DNA polymerase delta subunit 2 (POLD2) in Gallus gallus

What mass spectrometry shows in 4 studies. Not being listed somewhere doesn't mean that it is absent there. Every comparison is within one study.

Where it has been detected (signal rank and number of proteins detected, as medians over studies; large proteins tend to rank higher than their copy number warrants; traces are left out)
* liver  rank 250 of 5300 (1 study)
* DT40 cells  rank 1500 of 5100 (2 studies, 940 to 2100)
* brain  rank 3300 of 6300 (1 study)

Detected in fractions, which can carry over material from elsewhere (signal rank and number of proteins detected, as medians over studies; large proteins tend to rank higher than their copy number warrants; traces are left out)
* DT40 cells, chromatin  rank 280 of 4200 (1 study)